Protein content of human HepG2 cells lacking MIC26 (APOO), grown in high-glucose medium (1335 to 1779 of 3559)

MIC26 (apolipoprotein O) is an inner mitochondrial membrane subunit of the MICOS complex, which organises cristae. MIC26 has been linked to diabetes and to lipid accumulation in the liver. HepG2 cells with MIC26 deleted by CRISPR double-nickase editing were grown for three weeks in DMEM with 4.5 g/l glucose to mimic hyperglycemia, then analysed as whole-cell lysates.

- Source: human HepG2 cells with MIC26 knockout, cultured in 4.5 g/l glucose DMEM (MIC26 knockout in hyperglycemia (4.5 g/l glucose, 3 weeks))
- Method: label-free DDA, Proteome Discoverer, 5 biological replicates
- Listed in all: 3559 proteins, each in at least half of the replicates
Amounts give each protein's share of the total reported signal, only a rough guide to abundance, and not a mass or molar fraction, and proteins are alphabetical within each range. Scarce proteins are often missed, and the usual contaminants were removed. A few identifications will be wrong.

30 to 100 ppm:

| symbol | accession |
| --- | --- |
| AATF | Q9NY61 |
| ABCC2 | Q92887 |
| ABCD1 | P33897 |
| ABCD3 | P28288 |
| ABCF1 | Q8NE71 |
| ABHD14B | Q96IU4 |
| ABI1 | Q8IZP0 |
| ACACA | Q13085 |
| ACBD3 | Q9H3P7 |
| ACO1 | P21399 |
| ACSM2B | Q68CK6 |
| ACSS1 | Q9NUB1 |
| ACTL6A | O96019 |
| ADD3 | Q9UEY8 |
| ADH6 | P28332 |
| ADPRS | Q9NX46 |
| AGFG1 | P52594 |
| AGT | P01019 |
| ALDH16A1 | Q8IZ83 |
| ALDH1L2 | Q3SY69 |
| ALDH3A2 | P51648 |
| ALDH9A1 | P49189 |
| ANXA11 | P50995 |
| AP1M1 | Q9BXS5 |
| AP2A2 | O94973 |
| AP2B1 | P63010 |
| AP3B1 | O00203 |
| APEH | P13798 |
| APOA5 | Q6Q788 |
| APOL2 | Q9BQE5 |
| APPL1 | Q9UKG1 |
| ARG2 | P78540 |
| ASL | P04424 |
| ATXN10 | Q9UBB4 |
| AUH | Q13825 |
| AUP1 | Q9Y679 |
| B2M | P61769 |
| BAG2 | O95816 |
| BAG6 | P46379 |
| BCAS2 | O75934 |
| BCKDHA | P12694 |
| BHMT | Q93088 |
| BLVRA | P53004 |
| BYSL | Q13895 |
| BZW1 | Q7L1Q6 |
| C8orf82 | Q6P1X6 |
| CAMK2D | Q13557 |
| CAPN1 | P07384 |
| CARM1 | Q86X55 |
| CARS2 | Q9HA77 |
| CBX5 | P45973 |
| CCT6B | Q92526 |
| CDH2 | P19022 |
| CDK12 | Q9NYV4 |
| CDV3 | Q9UKY7 |
| CEACAM1 | P13688 |
| CENPV | Q7Z7K6 |
| CEP170 | Q5SW79 |
| CFL2 | Q9Y281 |
| CHCHD6 | Q9BRQ6 |
| CHERP | Q8IWX8 |
| CHMP1A | Q9HD42 |
| CHORDC1 | Q9UHD1 |
| CHRAC1 | Q9NRG0 |
| CIAPIN1 | Q6FI81 |
| CKAP5 | Q14008 |
| CLGN | O14967 |
| CLINT1 | Q14677 |
| CLPP | Q16740 |
| CLTA | P09496 |
| CLYBL | Q8N0X4 |
| CNPY3 | Q9BT09 |
| COA3 | Q9Y2R0 |
| COBLL1 | Q53SF7 |
| COG1 | Q8WTW3 |
| COL18A1 | P39060 |
| COPS2 | P61201 |
| COPS8 | Q99627 |
| COPZ1 | P61923 |
| COX20 | Q5RI15 |
| CPE | P16870 |
| CPSF1 | Q10570 |
| CPT2 | P23786 |
| CRK | P46108 |
| CRTAP | O75718 |
| CSNK2A2 | P19784 |
| CTBP1 | Q13363 |
| CTCF | P49711 |
| CTNNA1 | P35221 |
| CTNNBL1 | Q8WYA6 |
| CTSA | P10619 |
| CUTA | O60888 |
| CWC15 | Q9P013 |
| CYB5R1 | Q9UHQ9 |
| CYP51A1 | Q16850 |
| D2HGDH | Q8N465 |
| DAB2IP | Q5VWQ8 |
| DAD1 | P61803 |
| DAG1 | Q14118 |
| DBNL | Q9UJU6 |
| DCPS | Q96C86 |
| DCTN1 | Q14203 |
| DDX18 | Q9NVP1 |
| DDX39A | O00148 |
| DDX56 | Q9NY93 |
| DHCR24 | Q15392 |
| DHCR7 | Q9UBM7 |
| DHX38 | Q92620 |
| DKC1 | O60832 |
| DNM2 | P50570 |
| DNTTIP2 | Q5QJE6 |
| DPM1 | O60762 |
| DPYS | Q14117 |
| DYNC1I2 | Q13409 |
| DYNC1LI1 | Q9Y6G9 |
| DYNLRB1 | Q9NP97 |
| ECPAS | Q5VYK3 |
| EHD1 | Q9H4M9 |
| EIF1AX | P47813 |
| EIF2B4 | Q9UI10 |
| EIF3J | O75822 |
| EIF3K | Q9UBQ5 |
| EIF4A2 | Q14240 |
| EIF5 | P55010 |
| ELOC | Q15369 |
| EMC1 | Q8N766 |
| EMC7 | Q9NPA0 |
| EMD | P50402 |
| EMG1 | Q92979 |
| EPS15L1 | Q9UBC2 |
| EPS8L2 | Q9H6S3 |
| ERAL1 | O75616 |
| ERMP1 | Q7Z2K6 |
| ERO1A | Q96HE7 |
| ESF1 | Q9H501 |
| F11R | Q9Y624 |
| FAHD2A | Q96GK7 |
| FAM114A2 | Q9NRY5 |
| FAM162A | Q96A26 |
| FAM3C | Q92520 |
| FARP1 | Q9Y4F1 |
| FASTKD2 | Q9NYY8 |
| FASTKD5 | Q7L8L6 |
| FDFT1 | P37268 |
| FDX1 | P10109 |
| FERMT2 | Q96AC1 |
| FKBP4 | Q02790 |
| FKBP5 | Q13451 |
| FKBP8 | Q14318 |
| FN3K | Q9H479 |
| FN3KRP | Q9HA64 |
| FTH1 | P02794 |
| GABPB1 | Q06547 |
| GALNT2 | Q10471 |
| GIGYF2 | Q6Y7W6 |
| GLB1 | P16278 |
| GLRX3 | O76003 |
| GMDS | O60547 |
| GNB1 | P62873 |
| GOLGB1 | Q14789 |
| GRHPR | Q9UBQ7 |
| H1-10 | Q92522 |
| H2BC14 | Q99879 |
| H2BC21 | Q16778 |
| HARS1 | P12081 |
| HAX1 | O00165 |
| HEATR1 | Q9H583 |
| HEXA | P06865 |
| HLA-C | P10321 |
| HMBS | P08397 |
| HMGCS1 | Q01581 |
| HMGN1 | P05114 |
| HNMT | P50135 |
| HNRNPH2 | P55795 |
| HNRNPLL | Q8WVV9 |
| HP1BP3 | Q5SSJ5 |
| HSD17B11 | Q8NBQ5 |
| HUWE1 | Q7Z6Z7 |
| IDI1 | Q13907 |
| ILKAP | Q9H0C8 |
| IMP4 | Q96G21 |
| ITGA6 | P23229 |
| KDM1A | O60341 |
| KIAA2013 | Q8IYS2 |
| KPNA3 | O00505 |
| KPNA6 | O60684 |
| KRAS | P01116 |
| KYAT3 | Q6YP21 |
| LAMC1 | P11047 |
| LARS1 | Q9P2J5 |
| LEMD2 | Q8NC56 |
| LEMD3 | Q9Y2U8 |
| LIMA1 | Q9UHB6 |
| LLGL2 | Q6P1M3 |
| LNPK | Q9C0E8 |
| LRRFIP1 | Q32MZ4 |
| LSS | P48449 |
| LUZP1 | Q86V48 |
| LYAR | Q9NX58 |
| MAD1L1 | Q9Y6D9 |
| MAGT1 | Q9H0U3 |
| MAOA | P21397 |
| MARS2 | Q96GW9 |
| MAST2 | Q6P0Q8 |
| MAT2B | Q9NZL9 |
| MCAT | Q8IVS2 |
| MCEE | Q96PE7 |
| MCM4 | P33991 |
| ME2 | P23368 |
| MESD | Q14696 |
| MFAP1 | P55081 |
| MGAT1 | P26572 |
| MGME1 | Q9BQP7 |
| MGST2 | Q99735 |
| MORC2 | Q9Y6X9 |
| MPC2 | O95563 |
| MRPL14 | Q6P1L8 |
| MRPL16 | Q9NX20 |
| MRPL19 | P49406 |
| MRPL2 | Q5T653 |
| MRPL28 | Q13084 |
| MRPL3 | P09001 |
| MRPL40 | Q9NQ50 |
| MRPL44 | Q9H9J2 |
| MRPL48 | Q96GC5 |
| MRPL50 | Q8N5N7 |
| MRPL53 | Q96EL3 |
| MRPS31 | Q92665 |
| MRPS35 | P82673 |
| MRPS7 | Q9Y2R9 |
| MSH2 | P43246 |
| MSH6 | P52701 |
| MTAP | Q13126 |
| MTX2 | O75431 |
| MYBBP1A | Q9BQG0 |
| NAP1L1 | P55209 |
| NAPA | P54920 |
| NCEH1 | Q6PIU2 |
| NCOA5 | Q9HCD5 |
| NCSTN | Q92542 |
| NDRG1 | Q92597 |
| NDUFA10 | O95299 |
| NDUFA7 | O95182 |
| NDUFA9 | Q16795 |
| NDUFAF7 | Q7L592 |
| NDUFB5 | O43674 |
| NDUFB6 | O95139 |
| NDUFB8 | O95169 |
| NDUFC2 | O95298 |
| NDUFS7 | O75251 |
| NELFE | P18615 |
| NENF | Q9UMX5 |
| NFU1 | Q9UMS0 |
| NID1 | P14543 |
| NIPSNAP2 | O75323 |
| NOB1 | Q9ULX3 |
| NOL7 | Q9UMY1 |
| NPLOC4 | Q8TAT6 |
| NPTN | Q9Y639 |
| NSUN2 | Q08J23 |
| NUDCD2 | Q8WVJ2 |
| NUDT9 | Q9BW91 |
| NUFIP2 | Q7Z417 |
| NUP107 | P57740 |
| NUP133 | Q8WUM0 |
| NUP155 | O75694 |
| NUP188 | Q5SRE5 |
| NUP88 | Q99567 |
| NXF1 | Q9UBU9 |
| OPA1 | O60313 |
| OSGEP | Q9NPF4 |
| P4HA2 | O15460 |
| PAF1 | Q8N7H5 |
| PBDC1 | Q9BVG4 |
| PCCB | P05166 |
| PDCD11 | Q14690 |
| PDE4DIP | Q5VU43 |
| PDXP | Q96GD0 |
| PDZK1 | Q5T2W1 |
| PFAS | O15067 |
| PFDN2 | Q9UHV9 |
| PFN2 | P35080 |
| PHF5A | Q7RTV0 |
| PICALM | Q13492 |
| PIN1 | Q13526 |
| PITPNB | P48739 |
| PKLR | P30613 |
| PKP3 | Q9Y446 |
| POFUT1 | Q9H488 |
| POLR2C | P19387 |
| PON2 | Q15165 |
| PPIL1 | Q9Y3C6 |
| PPP1CB | P62140 |
| PRPF31 | Q8WWY3 |
| PRPF4 | O43172 |
| PSMB1 | P20618 |
| PSMB2 | P49721 |
| PSMB5 | P28074 |
| PSMD10 | O75832 |
| PSMD12 | O00232 |
| PSMD13 | Q9UNM6 |
| PSMD14 | O00487 |
| PSMD3 | O43242 |
| PSMD9 | O00233 |
| PSMF1 | Q92530 |
| PTK7 | Q13308 |
| PUM1 | Q14671 |
| PUS1 | Q9Y606 |
| QKI | Q96PU8 |
| QNG1 | Q5T6V5 |
| RAB18 | Q9NP72 |
| RAB2A | P61019 |
| RAB5A | P20339 |
| RAB8A | P61006 |
| RAD23B | P54727 |
| RALA | P11233 |
| RBBP6 | Q7Z6E9 |
| RBBP7 | Q16576 |
| RBM15 | Q96T37 |
| RBM6 | P78332 |
| RDH14 | Q9HBH5 |
| REEP5 | Q00765 |
| RELN | P78509 |
| RER1 | O15258 |
| RETSAT | Q6NUM9 |
| RHOG | P84095 |
| RHOT2 | Q8IXI1 |
| RING1 | Q06587 |
| RIOX1 | Q9H6W3 |
| RMDN3 | Q96TC7 |
| RNASET2 | O00584 |
| RNH1 | P13489 |
| RNPEP | Q9H4A4 |
| ROBO1 | Q9Y6N7 |
| RPL14 | P50914 |
| RPL24 | P83731 |
| RPL37A | P61513 |
| RPS26 | P62854 |
| RPS27 | P42677 |
| RRS1 | Q15050 |
| S100A1 | P23297 |
| S100P | P25815 |
| SAP18 | O00422 |
| SCAMP4 | Q969E2 |
| SCLY | Q96I15 |
| SEC61G | P60059 |
| SEC63 | Q9UGP8 |
| SEPHS1 | P49903 |
| SERPINB6 | P35237 |
| SERPINF1 | P36955 |
| SF3B6 | Q9Y3B4 |
| SFN | P31947 |
| SFT2D3 | Q587I9 |
| SFXN2 | Q96NB2 |
| SFXN3 | Q9BWM7 |
| SGSH | P51688 |
| SGTA | O43765 |
| SLC16A1 | P53985 |
| SLC16A3 | O15427 |
| SLC25A20 | O43772 |
| SLC25A22 | Q9H936 |
| SLC25A4 | P12235 |
| SLC39A14 | Q15043 |
| SLTM | Q9NWH9 |
| SMARCD2 | Q92925 |
| SNAP23 | O00161 |
| SNRPA1 | P09661 |
| SNRPB2 | P08579 |
| SNRPD3 | P62318 |
| SNRPF | P62306 |
| SNX1 | Q13596 |
| SQSTM1 | Q13501 |
| SRP54 | P61011 |
| SRP72 | O76094 |
| SRPRA | P08240 |
| STARD10 | Q9Y365 |
| STAT3 | P40763 |
| STIM1 | Q13586 |
| STRAP | Q9Y3F4 |
| STT3B | Q8TCJ2 |
| STX7 | O15400 |
| SUOX | P51687 |
| SUPT6H | Q7KZ85 |
| SURF6 | O75683 |
| SYMPK | Q92797 |
| SYNGR2 | O43760 |
| TBL3 | Q12788 |
| TES | Q9UGI8 |
| TFG | Q92734 |
| THOC1 | Q96FV9 |
| TIA1 | P31483 |
| TIAL1 | Q01085 |
| TM9SF4 | Q92544 |
| TMED4 | Q7Z7H5 |
| TMT1A | Q9H8H3 |
| TMX2 | Q9Y320 |
| TNKS1BP1 | Q9C0C2 |
| TNPO1 | Q92973 |
| TOMM40 | O96008 |
| TOP1 | P11387 |
| TPM3 | P06753 |
| TRA2A | Q13595 |
| TRIM25 | Q14258 |
| TSKU | Q8WUA8 |
| TTC38 | Q5R3I4 |
| TXLNA | P40222 |
| TXN | P10599 |
| TXNRD2 | Q9NNW7 |
| UBA6 | A0AVT1 |
| UBE2K | P61086 |
| UBE2L3 | P68036 |
| UBFD1 | O14562 |
| UBR4 | Q5T4S7 |
| UBTF | P17480 |
| UCHL5 | Q9Y5K5 |
| UFD1 | Q92890 |
| UFL1 | O94874 |
| UGT2B4 | P06133 |
| USP10 | Q14694 |
| USP39 | Q53GS9 |
| UTP14A | Q9BVJ6 |
| VAMP3 | Q15836 |
| VAMP8 | Q9BV40 |
| VARS2 | Q5ST30 |
| VCL | P18206 |
| VPS4A | Q9UN37 |
| VPS4B | O75351 |
| VWA8 | A3KMH1 |
| WBP11 | Q9Y2W2 |
| WDR18 | Q9BV38 |
| WDR33 | Q9C0J8 |
| WDR36 | Q8NI36 |
| WFS1 | O76024 |
| XAB2 | Q9HCS7 |
| XPNPEP3 | Q9NQH7 |
| XYLB | O75191 |
| YTHDF2 | Q9Y5A9 |
| ZC3HAV1 | Q7Z2W4 |
| ZFPL1 | O95159 |
| ZFR | Q96KR1 |
| ZMYND8 | Q9ULU4 |
| ZNF207 | O43670 |
| ZNF622 | Q969S3 |
| ZNRF3 | Q9ULT6 |
| ZRANB2 | O95218 |